## Polar metabolites in colon tissue of Acod1-knockout C57BL/6 mice (HILIC positive mode)

Colon pieces from untreated mice lacking aconitate decarboxylase 1 (Acod1, also known as Irg1) were flash frozen and analysed with a targeted HILIC triple-quadrupole panel in positive ion mode. ACOD1 converts cis-aconitate from the TCA cycle into itaconate, an immunomodulatory metabolite produced mainly by activated macrophages. These knockout animals had no colitis-inducing treatment.

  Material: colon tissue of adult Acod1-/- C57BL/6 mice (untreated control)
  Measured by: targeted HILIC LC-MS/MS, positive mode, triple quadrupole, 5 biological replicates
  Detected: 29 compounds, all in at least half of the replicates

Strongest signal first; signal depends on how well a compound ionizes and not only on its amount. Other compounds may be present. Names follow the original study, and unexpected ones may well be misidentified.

| name | found in |
| --- | --- |
| Choline | 5/5 |
| Taurine | 5/5 |
| Hypoxanthine | 5/5 |
| Valine | 4/5 |
| Leucine or Isoleucine | 5/5 |
| Creatinine | 5/5 |
| Proline | 5/5 |
| Phenylalanine | 5/5 |
| Trimethylamine N-oxide | 5/5 |
| Arginine | 5/5 |
| Glutamic acid | 5/5 |
| Glutamine | 5/5 |
| Tyrosine | 5/5 |
| Lysine | 5/5 |
| Inosine | 5/5 |
| Carnitine | 5/5 |
| Methionine | 5/5 |
| Histidine | 5/5 |
| Cytidine | 5/5 |
| Acetylcholine | 5/5 |
| Tryptophan | 5/5 |
| Ornithine | 5/5 |
| Asparagine | 5/5 |
| Histamine | 5/5 |
| Serine | 5/5 |
| GABA | 5/5 |
| Citrulline | 5/5 |
| Aminoadipic acid | 5/5 |
| Guanosine | 4/5 |

Choline, taurine, hypoxanthine and the branched-chain amino acids dominate the list. Purine catabolites, hypoxanthine and inosine, sit somewhat higher in the ranking than in wild-type colon. Signal intensities are not directly comparable between compounds.